# Plasmodium falciparum PF3D7_1213900 Translation initiation factor eIF2B subunit epsilon

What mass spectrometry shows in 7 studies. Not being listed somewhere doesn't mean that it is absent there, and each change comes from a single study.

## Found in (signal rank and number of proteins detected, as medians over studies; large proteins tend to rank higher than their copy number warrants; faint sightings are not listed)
  asexual blood stage (Plasmodium falciparum with Homo sapiens); no. 1300 of 5900 (1 study)
  cultured cells; no. 1300 of 3800 (2 studies, 1200 to 1500)
  gametocytes; no. 1500 of 3300 (2 studies, 1100 to 1800)
  stage V gametocytes; no. 1400 of 2300 (1 study)
  cultured cells (Plasmodium falciparum with Homo sapiens); no. 1600 of 2500 (1 study)

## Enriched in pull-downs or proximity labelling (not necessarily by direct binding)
  PfSAMS-GFP-BirA pull-down vs wild-type NF54 control pull-down [streptavidin pull-downs from schizont-stage Plasmodium falciparum NF54 parasites cultured in human erythrocytes]: 5.2× (n=3)